Title: Zea mays Cytochrome P450 superfamily protein (LOC100192631)

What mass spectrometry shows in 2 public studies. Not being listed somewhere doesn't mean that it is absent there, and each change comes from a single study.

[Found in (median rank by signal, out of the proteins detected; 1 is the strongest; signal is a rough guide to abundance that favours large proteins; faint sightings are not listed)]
- leaf  rank 450 of 1500 (1 study)
- root  rank 730 of 1200 (1 study)

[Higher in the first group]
- leaves of popcorn maize seedlings of the osmotic-sensitive inbred line 1877-3; PEG osmotic stress vs control in sensitive line: 2.7x (n=3)

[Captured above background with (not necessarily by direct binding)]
- streptavidin pull-downs from shoot apices of maize plants treated with biotin vs streptavidin pull-downs from shoot apices of maize non-transgenic plants treated with biotin; FEA3-TurboID pull-down vs non-transgenic pull-down: quantified only in FEA3-Turbo (n=3)